## Polar metabolites in left ventricular myocardium of women with dilated cardiomyopathy compared with female donor hearts

Left ventricular tissue from women undergoing heart transplantation for dilated cardiomyopathy was compared with tissue from histologically normal donor hearts that were not used for transplantation. Samples were frozen immediately at collection, and hydrophilic metabolites were quantified by targeted LC-MS/MS in negative ion mode. Dilated cardiomyopathy is a non-ischaemic heart failure in which the left ventricle enlarges and contracts poorly.

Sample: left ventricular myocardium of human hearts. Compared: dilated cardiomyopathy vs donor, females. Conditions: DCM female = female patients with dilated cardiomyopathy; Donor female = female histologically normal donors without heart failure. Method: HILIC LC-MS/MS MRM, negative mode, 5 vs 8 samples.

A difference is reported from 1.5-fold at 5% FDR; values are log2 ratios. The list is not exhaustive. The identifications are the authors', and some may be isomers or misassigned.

Of 63 compounds tested, none was higher and 1 lower in “DCM female” than in “Donor female”.

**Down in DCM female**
name	log2_fold_change	consistent_replicates	q
Riboflavin 5'-phosphate	-2.0	5/5	0.001

Flavin mononucleotide (riboflavin 5'-phosphate) is lower in the diseased hearts. This cofactor serves complex I and other flavin-dependent oxidoreductases, which links the change to mitochondrial redox metabolism. Failing hearts also differ from donor hearts in fibrosis and in the drugs the patients received.